**Oleic acid loading and the lipidome of human Hep3B cells with wild-type PNPLA3**

Hep3B human hepatoma cells expressing wild-type PNPLA3 were fed 100 µM oleic acid complexed to BSA for 24 hours and compared with cells in basal medium. Excess fatty acid is esterified into diglycerides and triglycerides and stored in lipid droplets. PNPLA3 is a lipid-droplet enzyme that remodels these stores.

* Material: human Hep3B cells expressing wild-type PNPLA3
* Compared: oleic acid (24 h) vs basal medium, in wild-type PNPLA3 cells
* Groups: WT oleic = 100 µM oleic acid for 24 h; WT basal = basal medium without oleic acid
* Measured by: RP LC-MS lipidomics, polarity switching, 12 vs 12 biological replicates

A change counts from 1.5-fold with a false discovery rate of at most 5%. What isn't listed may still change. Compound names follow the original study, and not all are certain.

Of 478 compounds tested, 110 were higher and 107 lower in “WT oleic” than in “WT basal”.

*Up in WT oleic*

| metabolite | fold change | same direction in |
| --- | --- | --- |
| TG 60:7 | 8.4× | 12/12 |
| TG 58:8 | 8.2× | 12/12 |
| DG 42:5 | 7.6× | 12/12 |
| TG 56:8 | 7.2× | 12/12 |
| DG 38:2 | 6.5× | 12/12 |
| TG 64:12 | 6.4× | 12/12 |
| TG 58:9 | 6.2× | 12/12 |
| TG 62:13 | 6.1× | 12/12 |
| DG 36:2 | 5.6× | 12/12 |
| TG 64:11 | 5.5× | 12/12 |
| TG 64:8 | 5.3× | 12/12 |
| TG 64:7 | 5.1× | 12/12 |
| TG 58:7 | 5× | 12/12 |
| TG 66:7 | 5× | 12/12 |
| TG 60:13 | 5× | 12/12 |
| TG 62:12 | 4.8× | 12/12 |
| TG 58:3 | 4.7× | 12/12 |
| TG 66:8 | 4.6× | 12/12 |
| TG 52:8 | 4.6× | 12/12 |
| TG 60:8 | 4.6× | 12/12 |
| TG 60:6 | 4.5× | 12/12 |
| TG 54:9 | 4.5× | 12/12 |
| TG 60:3 | 4.3× | 12/12 |
| PE 18:1/22:1 | 4.2× | 12/12 |
| TG 62:3 | 4.1× | 12/12 |
| TG 62:8 | 4× | 12/12 |
| DG 40:7 | 3.9× | 12/12 |
| TG 56:3 | 3.9× | 12/12 |
| DG 42:6 | 3.9× | 12/12 |
| TG 62:6 | 3.9× | 12/12 |
| DG 40:2 | 3.8× | 12/12 |
| TG 52:4 | 3.7× | 12/12 |
| TG 56:6 | 3.6× | 12/12 |
| TG 54:8 | 3.6× | 12/12 |
| TG 55:8 | 3.6× | 12/12 |
| TG 64:4 | 3.6× | 12/12 |
| TG 64:6 | 3.4× | 12/12 |
| TG 60:4 | 3.2× | 12/12 |
| TG 62:10 | 3.2× | 12/12 |
| TG 60:10 | 3.1× | 12/12 |
| TG 56:7 | 3.1× | 12/12 |
| TG 54:3 | 3.1× | 12/12 |
| TG 62:4 | 3.1× | 12/12 |
| FA 20:1 | 3.1× | 12/12 |
| DG 40:6 | 3× | 12/12 |
| PE 18:1/18:1 | 3× | 12/12 |
| TG 50:3 | 3× | 12/12 |
| TG 60:11 | 3× | 12/12 |
| TG 50:7 | 2.9× | 12/12 |
| TG 62:9 | 2.9× | 12/12 |
| TG 54:4 | 2.9× | 12/12 |
| TG 59:5 | 2.9× | 12/12 |
| TG 58:4 | 2.8× | 12/12 |
| PE 18:1/20:1 | 2.8× | 12/12 |
| TG 56:9 | 2.8× | 12/12 |
| TG 60:9 | 2.8× | 12/12 |
| TG 66:3 | 2.7× | 12/12 |
| PC 18:1/18:1 | 2.7× | 12/12 |
| TG 56:10 | 2.7× | 12/12 |
| PC 18:1/20:1 | 2.7× | 12/12 |
| TG 57:8 | 2.7× | 12/12 |
| TG 55:3 | 2.7× | 12/12 |
| TG 57:3 | 2.6× | 12/12 |
| PI 18:1_18:1 | 2.6× | 12/12 |
| TG 54:7 | 2.6× | 12/12 |
| DG 38:3 | 2.5× | 12/12 |
| DG 38:5 | 2.5× | 12/12 |
| PE 18:1/22:6 | 2.4× | 12/12 |
| TG 61:5 | 2.4× | 12/12 |
| TG 58:5 | 2.4× | 12/12 |
| TG 64:10 | 2.4× | 12/12 |
| TG 58:12 | 2.4× | 12/12 |
| TG 56:5 | 2.3× | 12/12 |
| TG 62:5 | 2.3× | 12/12 |
| TG 60:5 | 2.3× | 12/12 |
| TG 57:5 | 2.3× | 12/12 |
| TG 55:4 | 2.3× | 12/12 |
| TG 53:3 | 2.2× | 12/12 |
| TG 61:3 | 2.2× | 12/12 |
| PE 20:1_22:6 | 2.2× | 12/12 |
| TG 50:4 | 2.2× | 12/12 |
| TG 59:7 | 2.2× | 12/12 |
| TG 48:4 | 2.2× | 12/12 |
| DG 36:3 | 2.1× | 12/12 |
| CAR 18:1 | 2.1× | 12/12 |
| TG 59:4 | 2× | 12/12 |
| TG 52:3 | 2× | 12/12 |
| PC 18:1/22:1 | 2× | 12/12 |
| DG 40:5 | 2× | 12/12 |
| TG 55:7 | 2× | 12/12 |
| TG 56:4 | 1.9× | 12/12 |
| TG 57:4 | 1.9× | 12/12 |
| TG 61:4 | 1.9× | 12/12 |
| TG 56:2 | 1.9× | 12/12 |
| PE 18:1/22:5 | 1.8× | 12/12 |
| TG 50:5 | 1.8× | 12/12 |
| TG 53:4 | 1.8× | 12/12 |
| TG 59:3 | 1.8× | 12/12 |
| TG 52:5 | 1.8× | 12/12 |
| TG 54:6 | 1.7× | 12/12 |
| SM 36:2 | 1.7× | 12/12 |
| TG 51:4 | 1.7× | 12/12 |
| SM 44:3;O2 | 1.7× | 12/12 |
| TG 58:2 | 1.7× | 12/12 |
| TG 55:2 | 1.7× | 12/12 |
| TG 64:3 | 1.6× | 12/12 |
| CE 18:1 | 1.6× | 12/12 |
| Cer 42:3 | 1.6× | 12/12 |
| TG 61:2 | 1.6× | 12/12 |
| TG 55:6 | 1.6× | 12/12 |

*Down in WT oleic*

| compound | fold change | same direction in |
| --- | --- | --- |
| PE 14:0/20:5 | 6.8× | 12/12 |
| PE 16:1_20:5 | 6.6× | 12/12 |
| CE 22:6 | 5.1× | 12/12 |
| TG 46:0 | 4.9× | 12/12 |
| PE 14:0/20:4 | 4.7× | 12/12 |
| PC 16:0_20:3 | 4.4× | 12/12 |
| PI 16:0_22:6 | 4.3× | 12/12 |
| PE 16:1_20:4 | 4.3× | 12/12 |
| LPE 16:0 | 3.9× | 12/12 |
| PG 38:6 | 3.9× | 12/12 |
| PE 16:0/18:3 | 3.8× | 12/12 |
| PC 14:0/20:4 | 3.7× | 12/12 |
| PI 16:0_20:3 | 3.7× | 12/12 |
| PE 16:1_16:1 | 3.6× | 12/12 |
| PS 16:0_20:3 | 3.6× | 12/12 |
| GlcCer 42:1 | 3.6× | 12/12 |
| PC 16:0/18:3 | 3.6× | 12/12 |
| PE-NMe2 16:0_18:1 | 3.5× | 12/12 |
| PI 16:0_20:4 | 3.4× | 12/12 |
| TG 48:0 | 3.4× | 12/12 |
| TG 47:0 | 3.3× | 12/12 |
| TG 44:0 | 3.3× | 12/12 |
| PE 16:0/16:1 | 3.2× | 12/12 |
| PE-NMe2 18:1_18:2 | 3.1× | 12/12 |
| DG 32:0 | 3.1× | 12/12 |
| PC 18:0/20:5 | 3.1× | 12/12 |
| TG 62:0 | 2.9× | 12/12 |
| PE 16:0/20:5 | 2.8× | 12/12 |
| TG 60:0 | 2.8× | 12/12 |
| PC 42:8 | 2.8× | 12/12 |
| PE 16:1_18:2 | 2.8× | 12/12 |
| TG 58:0 | 2.8× | 12/12 |
| PC 42:11 | 2.8× | 12/12 |
| LPE 16:1 | 2.7× | 12/12 |
| LPC 14:0 | 2.7× | 12/12 |
| TG 49:0 | 2.6× | 12/12 |
| PS 16:0_22:6 | 2.6× | 12/12 |
| DG 34:0 | 2.6× | 12/12 |
| TG 42:0 | 2.6× | 12/12 |
| PC 15:0/20:4 | 2.6× | 12/12 |
| PC 42:9 | 2.5× | 12/12 |
| TG 56:0 | 2.5× | 12/12 |
| TG 53:0 | 2.5× | 12/12 |
| PE 18:0/18:3 | 2.4× | 12/12 |
| PC 16:0/20:5 | 2.4× | 12/12 |
| TG 57:0 | 2.4× | 12/12 |
| PE 14:0/22:6 | 2.4× | 12/12 |
| TG 55:0 | 2.4× | 12/12 |
| LPE 17:0 | 2.4× | 12/12 |
| PC 16:0/20:4 | 2.4× | 12/12 |
| TG 50:0 | 2.3× | 12/12 |
| TG 48:1 | 2.3× | 12/12 |
| PC 18:0/20:3 | 2.3× | 12/12 |
| TG 51:0 | 2.3× | 12/12 |
| PS 18:0_22:4 | 2.3× | 12/12 |
| PC 42:10 | 2.3× | 12/12 |
| TG 54:0 | 2.2× | 12/12 |
| GlcCer 40:1 | 2.2× | 12/12 |
| TG 52:0 | 2.2× | 12/12 |
| PC 18:0/20:4 | 2.1× | 12/12 |
| CE 24:5 | 2.1× | 12/12 |
| FA 22:6 | 2.1× | 12/12 |
| PE 18:0/20:5 | 2.1× | 12/12 |
| TG 47:1 | 2.1× | 12/12 |
| PE 37:6 | 2.1× | 12/12 |
| GlcCer 41:1 | 2× | 12/12 |
| LPE 18:0 | 2× | 12/12 |
| CE 20:0 | 2× | 12/12 |
| PC 20:4_20:4 | 2× | 12/12 |
| PE 34:3 | 1.9× | 12/12 |
| CE 16:0 | 1.9× | 12/12 |
| PI 18:0_22:6 | 1.9× | 12/12 |
| PC 17:1/18:2 | 1.9× | 12/12 |
| PC 17:1_20:4 | 1.9× | 12/12 |
| CE 18:0 | 1.9× | 12/12 |
| TG 49:1 | 1.9× | 12/12 |
| TG 50:1 | 1.9× | 12/12 |
| CE 20:4 | 1.8× | 12/12 |
| PG 44:11 | 1.8× | 12/12 |
| PE 16:0/20:4 | 1.8× | 12/12 |
| Cer 42:1 | 1.8× | 12/12 |
| PE 16:0/16:0 | 1.8× | 12/12 |
| PC 14:0/16:1 | 1.8× | 12/12 |
| PI 16:0_18:1 | 1.7× | 12/12 |
| PE-NMe2 18:1_20:3 | 1.7× | 12/12 |
| PC 17:0/20:4 | 1.7× | 12/12 |
| PC 16:0_20:0 | 1.7× | 12/12 |
| PC 18:1_19:2 | 1.7× | 12/12 |
| LPC 20:0 | 1.7× | 12/12 |
| LPC 17:1 | 1.7× | 12/12 |
| PE 18:0/18:2 | 1.7× | 12/12 |
| PS 18:0_20:3 | 1.7× | 12/12 |
| PC 16:1_17:1 | 1.7× | 12/12 |
| LPC 16:0 | 1.7× | 12/12 |
| PE 16:1_18:1 | 1.7× | 12/12 |
| LPE 18:2 | 1.7× | 12/12 |
| PI 18:0_22:4 | 1.6× | 12/12 |
| PE 16:1_22:6 | 1.6× | 12/12 |
| PS 18:0_22:6 | 1.6× | 12/12 |
| PC 16:0/17:1 | 1.6× | 12/12 |
| TG 42:1 | 1.6× | 12/12 |
| PC 16:0/22:6 | 1.6× | 12/12 |
| PC 16:1_18:2 | 1.6× | 12/12 |
| DG 36:4 | 1.6× | 12/12 |
| PE 16:0/18:2 | 1.6× | 12/12 |
| TG 46:1 | 1.5× | 12/12 |
| TG 61:1 | 1.5× | 12/12 |

DG 36:2, consistent with two oleoyl chains, is higher after loading. So are many long triglycerides from TG 56 to TG 66. Lower species include phospholipids pairing myristate or palmitoleate with 20:4 or 20:5, and saturated triglycerides such as TG 44:0 to TG 48:0, consistent with oleate displacing other chains.